Probable conserved transmembrane protein (Rv0528) in Mycobacterium tuberculosis

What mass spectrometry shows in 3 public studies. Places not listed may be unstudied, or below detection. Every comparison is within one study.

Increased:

corramycin (0.125x MIC, 5 d) vs DMSO, in Mycobacterium tuberculosis H37Ra cells grown in 7H9 medium with OADC: 2-fold (n=4)

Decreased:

DETA/NO (20 h) vs untreated, in Mycobacterium tuberculosis H37Rv cultured in Middlebrook 7H9 broth: 2.6-fold (n=3)
acid stress pH 4.5 vs pH 6.5, in cell lysate of Mycobacterium tuberculosis clinical isolate S169 cultures: 2.2-fold (n=3)